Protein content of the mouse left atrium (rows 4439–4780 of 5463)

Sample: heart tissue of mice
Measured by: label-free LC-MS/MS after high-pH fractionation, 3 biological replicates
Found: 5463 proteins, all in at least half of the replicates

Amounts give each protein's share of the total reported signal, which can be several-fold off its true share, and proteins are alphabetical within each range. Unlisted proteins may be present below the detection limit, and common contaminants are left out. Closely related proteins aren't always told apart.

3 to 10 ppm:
Akr1c13 Aldo-keto reductase family 1 member C13 [Q8VC28]
Anapc4 Anaphase-promoting complex subunit 4 [Q91W96]
Arhgap21 Rho GTPase activating protein 21 [ENSMUSP00000133851]
Arhgef10 Rho guanine nucleotide exchange factor 10 [Q8C033]
Armc8 armadillo repeat containing 8 [ENSMUSP00000035043]
Asap1 Arf-GAP with SH3 domain, ANK repeat and PH domain-containing protein 1 [Q9QWY8]
Asap2 ArfGAP with SH3 domain, ankyrin repeat and PH domain 2 [ENSMUSP00000063217]
Atp2b2 Plasma membrane calcium-transporting ATPase 2 [Q9R0K7]
Atp5sl ATP5S-like [ENSMUSP00000083115]
B3gat3 Galactosylgalactosylxylosylprotein 3-beta-glucuronosyltransferase 3 [P58158]
Bak1 Bcl-2 homologous antagonist/killer [O08734]
Bdh2 Dehydrogenase/reductase SDR family member 6 [Q8JZV9]
Bloc1s4 Biogenesis of lysosome-related organelles complex 1 subunit 4 [Q8VED2]
C2cd5 C2 domain-containing protein 5 [Q7TPS5]
Casp7 Caspase-7 [P97864]
Ccdc69 Coiled-coil domain-containing protein 69 [Q3TCJ8]
Cd248 Endosialin [Q91V98]
Cdc26 Anaphase-promoting complex subunit CDC26 [Q99JP4]
Cdc42ep4 Cdc42 effector protein 4 [Q9JM96]
Cdk9 Cyclin-dependent kinase 9 [Q99J95]
Cggbp1 CGG triplet repeat-binding protein 1 [Q8BHG9]
Cpd Carboxypeptidase D [O89001]
Creg1 Protein CREG1 [O88668]
Cstf1 Cleavage stimulation factor subunit 1 [Q99LC2]
Ctps2 CTP synthase 2 [P70303]
Cyp4b1 Cytochrome P450 4B1 [Q64462]
Ddx50 ATP-dependent RNA helicase DDX50 [Q99MJ9]
Deptor DEP domain-containing mTOR-interacting protein [Q570Y9]
Dhfr Dihydrofolate reductase [P00375]
Dkc1 H/ACA ribonucleoprotein complex subunit DKC1 [Q9ESX5]
Elp4 Elongator complex protein 4 [Q9ER73]
Emc3 ER membrane protein complex subunit 3 [Q99KI3]
Emc9 ER membrane protein complex subunit 9 [Q9DB76]
ENSMUSG00000070690 RIKEN cDNA 5830473C10 gene [ENSMUSP00000092198]
Erlec1 Endoplasmic reticulum lectin 1 [Q8VEH8]
Fads3 Fatty acid desaturase 3 [Q9JJE7]
Fam177a1 Protein FAM177A1 [Q8BR63]
Fen1 flap structure specific endonuclease 1 [ENSMUSP00000025651]
Fhip2a FHF complex subunit HOOK interacting protein 2A [Q8CDM8]
Flrt2 Leucine-rich repeat transmembrane protein FLRT2 [Q8BLU0]
Fmod Fibromodulin [P50608]
Fsd1l fibronectin type III and SPRY domain containing 1-like [ENSMUSP00000124002]
Fut8 Alpha-(1,6)-fucosyltransferase [Q9WTS2]
Fzd2/Fzd7 Frizzled-2 [Q9JIP6]
Gcc1 GRIP and coiled-coil domain-containing protein 1 [Q9D4H2]
Ggt5 Glutathione hydrolase 5 proenzyme [Q9Z2A9]
Gimap8 GTPase, IMAP family member 8 [ENSMUSP00000077350]
Gne glucosamine (UDP-N-acetyl)-2-epimerase/N-acetylmannosamine kinase [ENSMUSP00000030201]
Gpr108 Protein GPR108 [Q91WD0]
Gramd4 GRAM domain-containing protein 4 [Q8CB44]
Grk6 G protein-coupled receptor kinase 6 [O70293]
Gtf2a2 Transcription initiation factor IIA subunit 2 [Q80ZM7]
Gtf2f2 General transcription factor IIF subunit 2 [Q8R0A0]
Gulp1 PTB domain-containing engulfment adapter protein 1 [Q8K2A1]
Herc2 E3 ubiquitin-protein ligase HERC2 [Q4U2R1]
Hmgcs1 Hydroxymethylglutaryl-CoA synthase, cytoplasmic [Q8JZK9]
Hsbp1 Heat shock factor-binding protein 1 [Q9CQZ1]
Hsdl1 Inactive hydroxysteroid dehydrogenase-like protein 1 [Q8BTX9]
Hspa14 Heat shock 70 kDa protein 14 [Q99M31]
Igsf8 immunoglobulin superfamily, member 8 [ENSMUSP00000041232]
Ikbkb inhibitor of kappaB kinase beta [ENSMUSP00000033939]
Inip SOSS complex subunit C [Q3TXT3]
Inpp5d Phosphatidylinositol 3,4,5-trisphosphate 5-phosphatase 1 [Q9ES52]
Ipo4 Importin-4 [Q8VI75]
Itpr2 Inositol 1,4,5-trisphosphate-gated calcium channel ITPR2 [Q9Z329]
Kdm1a Lysine-specific histone demethylase 1A [Q6ZQ88]
Kdm5a lysine (K)-specific demethylase 5A [ENSMUSP00000098558]
Kel Kell blood group glycoprotein homolog [Q9EQF2]
Lemd3 LEM domain containing 3 [ENSMUSP00000113103]
Letmd1 LETM1 domain-containing protein 1 [Q924L1]
Maco1 Macoilin [Q7TQE6]
Man2a2 Alpha-mannosidase 2x [Q8BRK9]
Mcf2l mcf.2 transforming sequence-like [ENSMUSP00000106500]
Med29 Mediator of RNA polymerase II transcription subunit 29 [Q9DB91]
Mettl15 12S rRNA N(4)-cytidine methyltransferase METTL15 [Q9DCL4]
Mgam maltase-glucoamylase [ENSMUSP00000071466]
Mif4gd MIF4G domain-containing protein [Q3UBZ5]
Mthfd2l Bifunctional methylenetetrahydrofolate dehydrogenase/cyclohydrolase 2, mitochondrial [D3YZG8]
Nagpa N-acetylglucosamine-1-phosphodiester alpha-N-acetylglucosaminidase [Q8BJ48]
Nanp N-acylneuraminate-9-phosphatase [Q9CPT3]
Nat2 Arylamine N-acetyltransferase 2 [P50295]
Nck2 Cytoplasmic protein NCK2 [O55033]
Ncor2 nuclear receptor co-repressor 2 [ENSMUSP00000107033]
Nmi N-myc-interactor [O35309]
Ocrl Inositol polyphosphate 5-phosphatase OCRL [Q6NVF0]
Ogfod3 2-oxoglutarate and iron-dependent oxygenase domain-containing protein 3 [Q9D136]
Osbpl3 Oxysterol-binding protein-related protein 3 [Q9DBS9]
Pawr PRKC apoptosis WT1 regulator protein [Q925B0]
Pdcd4 Programmed cell death protein 4 [Q61823]
Phactr2 phosphatase and actin regulator 2 [ENSMUSP00000101185]
Plpp3 Phospholipid phosphatase 3 [Q99JY8]
Pnp2 purine-nucleoside phosphorylase 2 [ENSMUSP00000093615]
Poldip3 Polymerase delta-interacting protein 3 [Q8BG81]
Popdc2 popeye domain containing 2 [ENSMUSP00000023494]
Ppih Peptidyl-prolyl cis-trans isomerase H [Q9D868]
Ppm1j Protein phosphatase 1J [Q149T7]
Ppp1r37 Protein phosphatase 1 regulatory subunit 37 [Q8BKR5]
Ppp2r2d Serine/threonine-protein phosphatase 2A 55 kDa regulatory subunit B delta isoform [Q925E7]
Prkce Protein kinase C epsilon type [P16054]
Prmt3 Protein arginine N-methyltransferase 3 [Q922H1]
Ptcd1 Pentatricopeptide repeat-containing protein 1, mitochondrial [Q8C2E4]
Ptdss1 Phosphatidylserine synthase 1 [Q99LH2]
Ptgr1 Prostaglandin reductase 1 [Q91YR9]
Ptpn6 Tyrosine-protein phosphatase non-receptor type 6 [P29351]
Rab27b Ras-related protein Rab-27B [Q99P58]
Rab31 Ras-related protein Rab-31 [Q921E2]
Rbbp5 Retinoblastoma-binding protein 5 [Q8BX09]
Rbks Ribokinase [Q8R1Q9]
Retreg1 Reticulophagy regulator 1 [Q8VE91]
Rnf2 E3 ubiquitin-protein ligase RING2 [Q9CQJ4]
Rtf1 RNA polymerase-associated protein RTF1 homolog [A2AQ19]
S100a8 Protein S100-A8 [P27005]
Schip1 Schwannomin-interacting protein 1 [P0DPB4]
Shmt1 Serine hydroxymethyltransferase, cytosolic [P50431]
Sin3a Paired amphipathic helix protein Sin3a [Q60520]
Sipa1 signal-induced proliferation associated gene 1 [ENSMUSP00000073618]
Slc12a2 solute carrier family 12, member 2 [ENSMUSP00000111023]
Slc25a15 Mitochondrial ornithine transporter 1 [Q9WVD5]
Smap1 Stromal membrane-associated protein 1 [Q91VZ6]
Smarcc1 SWI/SNF complex subunit SMARCC1 [P97496]
Spp2 Secreted phosphoprotein 24 [Q8K1I3]
Srsf10 Serine/arginine-rich splicing factor 10 [Q9R0U0]
Sun1 SUN domain-containing protein 1 [Q9D666]
Synrg Synergin gamma [Q5SV85]
Tbc1d22a TBC1 domain family member 22A [Q8R5A6]
Tle5 TLE family member 5 [P63002]
Tmcc1 Transmembrane and coiled-coil domains protein 1 [Q69ZZ6]
Tmem259 Membralin [Q8CIV2]
Tnip1 TNFAIP3 interacting protein 1 [ENSMUSP00000018482]
Trrap transformation/transcription domain-associated protein [ENSMUSP00000098035]
Txndc15 Thioredoxin domain-containing protein 15 [Q6P6J9]
Ube2b Ubiquitin-conjugating enzyme E2 B [P63147]
Ube2g2 Ubiquitin-conjugating enzyme E2 G2 [P60605]
Ube3c Ubiquitin-protein ligase E3C [Q80U95]
Upp1 Uridine phosphorylase 1 [P52624]
Usp8 ubiquitin specific peptidase 8 [ENSMUSP00000106046]
Uvrag UV radiation resistance-associated protein [Q8K245]
Wdr18 WD repeat-containing protein 18 [Q4VBE8]
Wdr47 WD repeat-containing protein 47 [Q8CGF6]
Wdr6 tRNA (34-2'-O)-methyltransferase regulator WDR6 [Q99ME2]
Xrcc5 X-ray repair cross-complementing protein 5 [P27641]
Zhx2 Zinc fingers and homeoboxes protein 2 [Q8C0C0]
Zng1 Zinc-regulated GTPase metalloprotein activator 1 [Q8VEH6]

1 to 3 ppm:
Abcc9 ATP-binding cassette sub-family C member 9 [P70170]
Abtb2 Ankyrin repeat and BTB/POZ domain-containing protein 2 [Q7TQI7]
Adgrl2 latrophilin 2 [ENSMUSP00000101734]
Aga N(4)-(beta-N-acetylglucosaminyl)-L-asparaginase [Q64191]
Agpat1 1-acylglycerol-3-phosphate O-acyltransferase 1 (lysophosphatidic acid acyltransferase, alpha) [ENSMUSP00000048573]
Akr1c14 aldo-keto reductase family 1, member C14 [ENSMUSP00000112664]
Akr1c19 aldo-keto reductase family 1, member C19 [ENSMUSP00000112666]
Amdhd2 N-acetylglucosamine-6-phosphate deacetylase [Q8JZV7]
Amfr E3 ubiquitin-protein ligase AMFR [Q9R049]
Anapc7 Anaphase-promoting complex subunit 7 [Q9WVM3]
Ankle2 Ankyrin repeat and LEM domain-containing protein 2 [Q6P1H6]
Ankzf1 ankyrin repeat and zinc finger domain containing 1 [ENSMUSP00000136163]
Apaf1 Apoptotic protease-activating factor 1 [O88879]
Arfrp1 ADP-ribosylation factor-related protein 1 [Q8BXL7]
Arhgef11 Rho guanine nucleotide exchange factor (GEF) 11 [ENSMUSP00000039900]
Arsb arylsulfatase B [ENSMUSP00000088964]
Atg4b autophagy related 4B, cysteine peptidase [ENSMUSP00000027502]
Atp6ap1 V-type proton ATPase subunit S1 [Q9R1Q9]
Bad Bcl2-associated agonist of cell death [Q61337]
Becn1 Beclin-1 [O88597]
Bet1l BET1-like protein [O35153]
Bnip3l BCL2/adenovirus E1B 19 kDa protein-interacting protein 3-like [Q9Z2F7]
Bst1 bone marrow stromal cell antigen 1 [ENSMUSP00000098796]
Casd1 N-acetylneuraminate (7)9-O-acetyltransferase [Q7TN73]
Cdc73 Parafibromin [Q8JZM7]
Cela1 Chymotrypsin-like elastase family member 1 [Q91X79]
Cetn2 Centrin-2 [Q9R1K9]
Cfap36 Cilia- and flagella-associated protein 36 [Q8C6E0]
Cfhr2 complement factor H-related 2 [ENSMUSP00000092065]
Champ1 Chromosome alignment-maintaining phosphoprotein 1 [Q8K327]
Chuk conserved helix-loop-helix ubiquitous kinase [ENSMUSP00000026217]
Clcn7 H(+)/Cl(-) exchange transporter 7 [O70496]
Clec16a Protein CLEC16A [Q80U30]
Cnot3 CCR4-NOT transcription complex subunit 3 [Q8K0V4]
Cnot9 CCR4-NOT transcription complex subunit 9 [Q9JKY0]
Cstf3 Cleavage stimulation factor subunit 3 [Q99LI7]
Ctdp1 RNA polymerase II subunit A C-terminal domain phosphatase [Q7TSG2]
Ctdsp1 Carboxy-terminal domain RNA polymerase II polypeptide A small phosphatase 1 [P58466]
Ctla2a Protein CTLA-2-alpha [P12399]
Dab2ip Disabled homolog 2-interacting protein [Q3UHC7]
Ddx28 Probable ATP-dependent RNA helicase DDX28 [Q9CWT6]
Degs1 Sphingolipid delta(4)-desaturase DES1 [O09005]
Derpc Decreased expression in renal and prostate cancer protein [P0CG14]
Dhx32 Putative pre-mRNA-splicing factor ATP-dependent RNA helicase DHX32 [Q8BZS9]
Dph7 Diphthine methyltransferase [Q9CYU6]
Efnb1 Ephrin-B1 [P52795]
Ei24 Etoposide-induced protein 2.4 [Q61070]
Emilin1 EMILIN-1 [Q99K41]
Eml4 echinoderm microtubule associated protein like 4 [ENSMUSP00000094528]
ENSMUSG00000044148 Uncharacterized protein CXorf38 homolog [Q8C5K5]
Erlin1 Erlin-1 [Q91X78]
Exosc10 Exosome complex component 10 [P56960]
Exosc5 Exosome complex component RRP46 [Q9CRA8]
Eya3 eyes absent 3 homolog (Drosophila) [ENSMUSP00000080425]
Far1 Fatty acyl-CoA reductase 1 [Q922J9]
Fbxw5 F-box/WD repeat-containing protein 5 [Q9QXW2]
Fhod1 FH1/FH2 domain-containing protein 1 [Q6P9Q4]
Fkbp11 Peptidyl-prolyl cis-trans isomerase FKBP11 [Q9D1M7]
Fmnl3 Formin-like protein 3 [Q6ZPF4]
Fmr1 fragile X mental retardation syndrome 1 [ENSMUSP00000085906]
Fnbp1l formin binding protein 1-like [ENSMUSP00000124947]
Foxk1 Forkhead box protein K1 [P42128]
Fyttd1 UAP56-interacting factor [Q91Z49]
Glyr1 glyoxylate reductase 1 homolog (Arabidopsis) [ENSMUSP00000111510]
Gm20441 predicted gene 20441 [ENSMUSP00000134112]
Gnai1 Guanine nucleotide-binding protein G(i) subunit alpha-1 [B2RSH2]
Gpr107 Protein GPR107 [Q8BUV8]
Gpr180 Integral membrane protein GPR180 [Q8BPS4]
Gtf2b Transcription initiation factor IIB [P62915]
Gtf3c3 general transcription factor IIIC, polypeptide 3 [ENSMUSP00000039420]
Gtpbp3 5-taurinomethyluridine-[tRNA] synthase subunit GTPB3, mitochondrial [Q923K4]
Heatr3 HEAT repeat-containing protein 3 [Q8BQM4]
Herc1 hect (homologous to the E6-AP (UBE3A) carboxyl terminus) domain and RCC1 (CHC1)-like domain (RLD) 1 [ENSMUSP00000044801]
Hif1an Hypoxia-inducible factor 1-alpha inhibitor [Q8BLR9]
Hip1r Huntingtin-interacting protein 1-related protein [Q9JKY5]
Hsd11b1 11-beta-hydroxysteroid dehydrogenase 1 [P50172]
Igf2bp2 Insulin-like growth factor 2 mRNA-binding protein 2 [Q5SF07]
Iqgap2 Ras GTPase-activating-like protein IQGAP2 [Q3UQ44]
Irf2bp1 Interferon regulatory factor 2-binding protein 1 [Q8R3Y8]
Isy1 Pre-mRNA-splicing factor ISY1 homolog [Q69ZQ2]
Itga2 Integrin alpha-2 [Q62469]
Itgam integrin alpha M [ENSMUSP00000068468]
Itpr3 Inositol 1,4,5-trisphosphate-gated calcium channel ITPR3 [P70227]
Kdsr 3-ketodihydrosphingosine reductase [Q6GV12]
Kif3b Kinesin-like protein KIF3B [Q61771]
Klhdc8b Kelch domain-containing protein 8B [Q9D2D9]
Kpna2 Importin subunit alpha-1 [P52293]
L1cam L1 cell adhesion molecule [ENSMUSP00000099935]
Larp4 La ribonucleoprotein domain family, member 4 [ENSMUSP00000097780]
Lipt2 Octanoyl-[acyl-carrier-protein]:protein N-octanoyltransferase LIPT2, mitochondrial [Q9D009]
Lrrc8a Volume-regulated anion channel subunit LRRC8A [Q80WG5]
Ltf Lactotransferrin [P08071]
Map3k4 Mitogen-activated protein kinase kinase kinase 4 [O08648]
Mef2d myocyte enhancer factor 2D [ENSMUSP00000001455]
Micu1 Calcium uptake protein 1, mitochondrial [Q8VCX5]
Micu2 Calcium uptake protein 2, mitochondrial [Q8CD10]
Mprip Myosin phosphatase Rho-interacting protein [P97434]
Msantd4 Myb/SANT-like DNA-binding domain-containing protein 4 [Q91YU3]
Mtfr1 Mitochondrial fission regulator 1 [Q99MB2]
Mtif3 Translation initiation factor IF-3, mitochondrial [Q9CZD5]
Mtmr3 Phosphatidylinositol-3,5-bisphosphate 3-phosphatase MTMR3 [Q8K296]
Mvk Mevalonate kinase [Q9R008]
Mxra8 Matrix remodeling-associated protein 8 [Q9DBV4]
Ncbp1 Nuclear cap-binding protein subunit 1 [Q3UYV9]
Nckipsd NCK-interacting protein with SH3 domain [Q9ESJ4]
Ndc1 Nucleoporin NDC1 [Q8VCB1]
Nedd1 Protein NEDD1 [P33215]
Neurl2 neuralized-like 2 (Drosophila) [ENSMUSP00000041806]
Nhlrc1 E3 ubiquitin-protein ligase NHLRC1 [Q8BR37]
Nr2f2 COUP transcription factor 2 [P43135]
Nudcd1 NudC domain containing 1 [ENSMUSP00000042746]
Osbpl2 Oxysterol-binding protein-related protein 2 [Q8BX94]
Pcdh1 protocadherin 1 [ENSMUSP00000055199]
Pdcl Phosducin-like protein [Q9DBX2]
Pde6d Retinal rod rhodopsin-sensitive cGMP 3',5'-cyclic phosphodiesterase subunit delta [O55057]
Pdgfra Platelet-derived growth factor receptor alpha [P26618]
Pdzd2 PDZ domain containing 2 [ENSMUSP00000074788]
Pet117 Protein PET117 homolog, mitochondrial [P0DJF2]
Pex3 Peroxisomal biogenesis factor 3 [Q9QXY9]
Phactr4 Phosphatase and actin regulator 4 [Q501J7]
Phaf1 Phagosome assembly factor 1 [Q922R1]
Pin4 Peptidyl-prolyl cis-trans isomerase NIMA-interacting 4 [Q9CWW6]
Pitpnm1 Membrane-associated phosphatidylinositol transfer protein 1 [O35954]
Pkp4 Plakophilin-4 [Q68FH0]
Plekhf2 Pleckstrin homology domain-containing family F member 2 [Q91WB4]
Pls1 Plastin-1 [Q3V0K9]
Pnpla2 Patatin-like phospholipase domain-containing protein 2 [Q8BJ56]
Pnpla7 Patatin-like phospholipase domain-containing protein 7 [A2AJ88]
Pold1 DNA polymerase delta catalytic subunit [P52431]
Polr3c DNA-directed RNA polymerase III subunit RPC3 [Q9D483]
Ppip5k1 Inositol hexakisphosphate and diphosphoinositol-pentakisphosphate kinase 1 [A2ARP1]
Ppm1e Protein phosphatase 1E [Q80TL0]
Ppp1r13b Apoptosis-stimulating of p53 protein 1 [Q62415]
Ppp4c Serine/threonine-protein phosphatase 4 catalytic subunit [P97470]
Psmb9 proteasome (prosome, macropain) subunit, beta type 9 (large multifunctional peptidase 2) [ENSMUSP00000133499]
Ptdss2 Phosphatidylserine synthase 2 [Q9Z1X2]
Pxmp2 peroxisomal membrane protein 2 [ENSMUSP00000031472]
Qtrt1 Queuine tRNA-ribosyltransferase catalytic subunit 1 [Q9JMA2]
Rab34 RAB34, member RAS oncogene family [ENSMUSP00000103958]
Rab6b Ras-related protein Rab-6B [P61294]
Rabgef1 Rab5 GDP/GTP exchange factor [Q9JM13]
Rad21 Double-strand-break repair protein rad21 homolog [Q61550]
Ralgapa2 Ral GTPase activating protein, alpha subunit 2 (catalytic) [ENSMUSP00000105613]
Rbmx RNA-binding motif protein, X chromosome [Q9WV02]
Renbp renin binding protein [ENSMUSP00000112277]
Rgl2 Ral guanine nucleotide dissociation stimulator-like 2 [Q61193]
Ric8a Chaperone Ric-8A [Q3TIR3]
Rnf31 E3 ubiquitin-protein ligase RNF31 [Q924T7]
Rnf40 ring finger protein 40 [ENSMUSP00000033088]
Rps6ka2 Ribosomal protein S6 kinase alpha-2 [Q9WUT3]
Rps6ka4 ribosomal protein S6 kinase, polypeptide 4 [ENSMUSP00000025903]
Rxrg/Rxra Retinoic acid receptor RXR-gamma [P28705]
Samd9l sterile alpha motif domain containing 9-like [ENSMUSP00000112688]
Sbk3 Uncharacterized serine/threonine-protein kinase SBK3 [P0C5K0]
Scaf8 SR-related and CTD-associated factor 8 [Q6DID3]
Sf3b4 Splicing factor 3B subunit 4 [Q8QZY9]
Sf3b6 Splicing factor 3B subunit 6 [P59708]
Sh3pxd2a SH3 and PX domain-containing protein 2A [O89032]
Sh3pxd2b SH3 and PX domain-containing protein 2B [A2AAY5]
Smarcal1 SWI/SNF-related matrix-associated actin-dependent regulator of chromatin subfamily A-like protein 1 [Q8BJL0]
Smndc1 Survival of motor neuron-related-splicing factor 30 [Q8BGT7]
Snupn Snurportin-1 [Q80W37]
Sp3 Transcription factor Sp3 [O70494]
Sptlc2 Serine palmitoyltransferase 2 [P97363]
Srpk3 SRSF protein kinase 3 [Q9Z0G2]
Sspn sarcospan [ENSMUSP00000032383]
Stat2 signal transducer and activator of transcription 2 [ENSMUSP00000100872]
Supt16 suppressor of Ty 16 [ENSMUSP00000042283]
Supt6h Transcription elongation factor SPT6 [Q62383]
Sytl2 Synaptotagmin-like protein 2 [Q99N50]
Tarbp2 RISC-loading complex subunit TARBP2 [P97473]
Taz tafazzin [ENSMUSP00000109818]
Tbc1d17 TBC1 domain family member 17 [Q8BYH7]
Tbx5 T-box transcription factor TBX5 [P70326]
Tes testis derived transcript [ENSMUSP00000111127]
Tfpi Tissue factor pathway inhibitor [O54819]
Tgoln1 Trans-Golgi network integral membrane protein 1 [Q62313]
Timm17a Mitochondrial import inner membrane translocase subunit Tim17-A [Q9Z0V8]
Tmem201 Transmembrane protein 201 [A2A8U2]
Tmem38b Trimeric intracellular cation channel type B [Q9DAV9]
Tmf1 TATA element modulatory factor [B9EKI3]
Tradd Tumor necrosis factor receptor type 1-associated DEATH domain protein [Q3U0V2]
Trappc2l Trafficking protein particle complex subunit 2-like protein [Q9JME7]
Trappc4 Trafficking protein particle complex subunit 4 [Q9ES56]
Trub2 Pseudouridylate synthase TRUB2, mitochondrial [Q91WG3]
Tsc1 Hamartin [Q9EP53]
Ubash3b Ubiquitin-associated and SH3 domain-containing protein B [Q8BGG7]
Ubr7 Putative E3 ubiquitin-protein ligase UBR7 [Q8BU04]
Usp13 Ubiquitin carboxyl-terminal hydrolase 13 [Q5BKP2]
Vamp7 vesicle-associated membrane protein 7 [ENSMUSP00000052262]
Vezt Vezatin [Q3ZK22]
Vps39 Vam6/Vps39-like protein [Q8R5L3]
Vps50 Syndetin [Q8CI71]
Yrdc Threonylcarbamoyl-AMP synthase [Q3U5F4]
Zbtb7a Zinc finger and BTB domain-containing protein 7A [O88939]
Zfand2b AN1-type zinc finger protein 2B [Q91X58]
Zfand6 AN1-type zinc finger protein 6 [Q9DCH6]
Zfyve21 Zinc finger FYVE domain-containing protein 21 [Q8VCM3]
Znf330 Zinc finger protein 330 [Q922H9]